# Mus musculus Neurotrimin (Ntm)

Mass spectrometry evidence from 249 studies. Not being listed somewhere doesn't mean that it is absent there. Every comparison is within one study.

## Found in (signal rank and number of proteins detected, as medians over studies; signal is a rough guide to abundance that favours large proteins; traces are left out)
- frontal cortex | rank 160 of 4200 (3 studies, 140 to 930)
- cerebrospinal fluid | rank 81 of 900 (8 studies, middle half 69 to 83)
- cerebral cortex | rank 300 of 4500 (15 studies, middle half 230 to 370)
- motor cortex | rank 230 of 2100 (1 study)
- cerebellum | rank 320 of 3500 (12 studies, middle half 210 to 400)
- brain interstitial fluid | rank 120 of 510 (1 study)
- olfactory bulb | rank 400 of 5200 (2 studies, 240 to 560)
- hippocampal neurons | rank 500 of 7300 (2 studies, 320 to 670)
- striatum | rank 430 of 4700 (11 studies, middle half 300 to 480)
- dentate gyrus | rank 390 of 3800 (2 studies, 300 to 480)
- medial prefrontal cortex | rank 330 of 2400 (1 study)
- hypothalamus | rank 420 of 3900 (9 studies, middle half 410 to 730)
- prefrontal cortex | rank 500 of 5600 (4 studies, 300 to 650)
- brainstem | rank 510 of 5000 (2 studies, 480 to 540)
- mixed forebrain culture | rank 440 of 3300 (1 study)
- cortex | rank 400 of 2500 (5 studies, 340 to 600)
- brain | rank 540 of 4400 (46 studies, middle half 280 to 810)
- corpus callosum | rank 590 of 5100 (2 studies, 420 to 770)
- caudate putamen | rank 340 of 1500 (1 study)
- hippocampal CA pyramidal cell layer | rank 540 of 3800 (1 study)
- hippocampus | rank 580 of 4100 (47 studies, middle half 430 to 820)
- nucleus accumbens | rank 400 of 1700 (4 studies, 320 to 610)
- medial forebrain bundle | rank 380 of 1500 (1 study)
- ventral tegmental area | rank 560 of 3200 (1 study)
- dentate gyrus granule cell layer | rank 640 of 3700 (1 study)
- retina | rank 740 of 3800 (14 studies, middle half 640 to 850)
- circle of Willis | rank 770 of 4000 (1 study)
- neural retina | rank 980 of 6200 (2 studies, 890 to 1100)
- ventral mesencephalon | rank 510 of 1500 (1 study)
- primary neurons | rank 1300 of 9200 (1 study)
- cortical neurons | rank 960 of 4900 (9 studies, middle half 760 to 1600)
- spinal cord | rank 790 of 3300 (5 studies, 140 to 1400)
- suprachiasmatic nucleus | rank 550 of 1500 (1 study)
- cortico-hippocampal neurons | rank 920 of 3800 (1 study)
- thalamus | rank 1500 of 5200 (2 studies, 470 to 2500)
- Purkinje cells | rank 1100 of 2600 (1 study)
- midbrain | rank 1600 of 5100 (1 study)
- hippocampal slice culture | rank 1100 of 1800 (1 study)
- cortical cultures | rank 1800 of 4200 (1 study)
- cerebral microvessels | rank 1400 of 2300 (1 study)
- astrocytes | rank 2400 of 6800 (2 studies, 1700 to 3200)
- dorsal root ganglion | rank 2900 of 8800 (2 studies, 2600 to 3100)
- cortical cultures (Mus musculus with Human alphaherpesvirus 1) | rank 2000 of 4100 (1 study)
- spinal cord stem cell cultures | rank 2200 of 4900 (1 study)
- embryonic cerebral cortex | rank 2500 of 6200 (2 studies, 2000 to 3100)
- microglia | rank 2800 of 6300 (3 studies, 2500 to 3500)
- cortical neurons (Mus musculus with West Nile virus) | rank 2500 of 4800 (1 study)
- forebrain | rank 2500 of 4700 (2 studies, 390 to 4700)
- cardiac outflow tract | rank 3100 of 6200 (1 study)
- cultured hippocampal neurons | rank 2600 of 4400 (1 study)
- forebrain excitatory neurons | rank 2700 of 4700 (1 study)
- liver | rank 3500 of 5700 (4 studies, 2500 to 4200)
- hippocampal graft (Homo sapiens with Mus musculus) | rank 4400 of 7600 (1 study)
- sciatic nerve | rank 4300 of 7000 (3 studies, 3500 to 4500)
- subcutaneous adipose tissue | rank 4900 of 8700 (1 study)
- lung | rank 5300 of 7900 (1 study)

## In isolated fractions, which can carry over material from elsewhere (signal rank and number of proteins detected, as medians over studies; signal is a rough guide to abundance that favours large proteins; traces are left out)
- brain, synaptic vesicles | rank 140 of 3100 (1 study)
- cortical neurons, axons | rank 87 of 1100 (1 study)
- cerebellar neurons, axons | rank 88 of 1100 (1 study)
- cerebral cortex, synaptosomes | rank 260 of 6400 (2 studies, 220 to 300)
- brain, membranes | rank 230 of 3900 (3 studies, 210 to 330)
- cerebellum, synaptic membranes | rank 210 of 3000 (1 study)
- striatum, synaptosomes | rank 350 of 7800 (1 study)
- striatum, synaptic membranes | rank 220 of 2700 (2 studies, 170 to 270)
- prefrontal cortex, synaptic membranes | rank 240 of 3100 (1 study)
- hippocampus, synaptic membranes | rank 230 of 2900 (1 study)
- brain, extracellular vesicles | rank 180 of 1700 (4 studies, 82 to 690)
- cerebral cortex, synaptic membranes | rank 160 of 1100 (1 study)
- brain and spinal cord, myelin | rank 320 of 4400 (1 study)
- cerebral cortex, cytosol | rank 450 of 8200 (1 study)
- cerebral cortex, synaptoneurosomes | rank 370 of 5500 (2 studies, 280 to 470)
- cortical neuron neurites, neurites | rank 380 of 4500 (1 study)
- striatum synaptosomes, synaptosomes | rank 280 of 2500 (1 study)
- inferior colliculus, synaptosome-enriched P2 fraction | rank 400 of 4700 (1 study)
- hippocampus, synaptosomes | rank 380 of 3900 (6 studies, 120 to 760)
- retina, membranes | rank 330 of 2600 (2 studies, 290 to 370)
- brain, myelin | rank 260 of 1600 (1 study)
- synaptosomes | rank 320 of 2300 (2 studies, 300 to 340)
- brain, synaptosomes | rank 300 of 1800 (1 study)
- hippocampus, FACS-sorted mossy fiber synaptosomes | rank 380 of 2400 (1 study)
- forebrain, integral membranes | rank 340 of 1900 (1 study)
- cortical neuron soma, soma | rank 610 of 5800 (1 study)
- frontal cortex, synaptosomes | rank 460 of 3100 (1 study)
- hippocampus, cytosol | rank 770 of 7800 (1 study)
- brain, mitochondria | rank 480 of 2700 (2 studies, 380 to 580)
- hippocampus, autophagic vesicles | rank 410 of 1800 (1 study)
- hippocampus, P2 membrane fraction | rank 540 of 2900 (1 study)
- brain, synaptoneurosomes | rank 690 of 4300 (1 study)
- spinal cord, insoluble fraction | rank 720 of 3800 (1 study)
- cortical neurons, membranes | rank 560 of 1900 (1 study)

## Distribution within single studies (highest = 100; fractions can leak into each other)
- telencephalon 100, cerebellum 92, heart 48, skeletal muscle 37, down to liver 23
- brain 100, liver 6, kidney 5
- cerebral cortex 100, cerebellum 88, hippocampus 48
- brain 100, liver 8, kidney 7
- brain 100, spleen 3, liver 2
- dorsal spinal cord 100, dorsal root ganglion 7, sciatic nerve 4, paw skin 4
- frontal cortex 100, cerebellum 67, hippocampus 63, olfactory bulb 59, down to septum 41

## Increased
- 4 weeks vs 1 week of age, in brain of C57BL/6J mice: 2x (n=9)
- Cideb ASO vs control ASO, both on CDAHFD, in liver of mice fed a choline-deficient, L-amino acid-defined, high-fat diet: 1.7x (n=6)
- NPLC0393 vs no NPLC0393, both with CCl4, in liver of male C57BL/6 mice: 2x (n=3)
- E15.5 vs E14, in neocortex lysate of CD-1 mice: 13x (n=3)
- P0 vs E17, in neocortex lysate of CD-1 mice: 2x (n=3)
- E17 vs E15.5, in polysome fraction from neocortex of CD-1 mice: 2x (n=3)

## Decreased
- CCl4 vs olive oil control, in liver of male C57BL/6 mice: 2.1x (n=3)
- 24 h 2D culture of primary hepatocytes vs whole liver, in primary hepatocytes isolated from liver of adult male C57BL/6NTac mice and 2D-cultured vs liver of adult male C57BL/6NTac mice: quantified only in Liver (n=8)

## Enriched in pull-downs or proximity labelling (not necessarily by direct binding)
- light irradiation (100 mA) vs no light, in biotin-labeled proteins enriched from mouse cerebellum after in vivo photo-proximity labeling with GRID2 nanobody Nb381-DBF and labeling reagent 2: 3.9x (n=2)
- light irradiation (50 mA) vs 0 mA, in biotin-labeled proteins enriched from mouse cerebellum after in vivo photo-proximity labeling with GRID2 nanobody Nb381-DBF and labeling reagent 2: 2.2x (n=2)
- light irradiation (100 mA) vs no light, in biotin-labeled proteins enriched from mouse cerebellum after in vivo photo-proximity labeling with GRID2 nanobody Nb381-DBF and labeling reagent 3 (Hyd-PEG4-dBt): 2.3x (n=2)
- anti-IgLON5 antibody-induced IgLON5 cluster proximity labeling vs control IgG labeling, in primary hippocampal neurons from wild-type neonatal mice cultured to DIV12, biotinylated by antibody-guided proximity labeling: 10x (n=4)

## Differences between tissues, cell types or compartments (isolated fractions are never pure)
- brain capillary fraction vs whole brain lysate, in Mus musculus: 9.5x lower (n=4)
- isolated brain endothelial cells vs full brain tissue, in Mus musculus: 32x lower (n=4)
- cerebellum vs frontal cortex, in Mus musculus: 1.5x lower (n=8)
- dorsal spinal cord vs dorsal root ganglia, in Mus musculus: 13x higher (n=6)
- cranial vs spinal motor neurons, both untreated at 0 h, in Mus musculus: 2.7x lower (n=2)
- hippocampus vs cerebral cortex, in Mus musculus: 2.8x lower (n=16)
- kidney vs brain, in Mus musculus: 20x lower (n=2)
- kidney vs brain, in Mus musculus: 15x lower (n=2)
- liver vs brain, in Mus musculus: 16x lower (n=2)
- liver vs brain, in Mus musculus: 12x lower (n=2)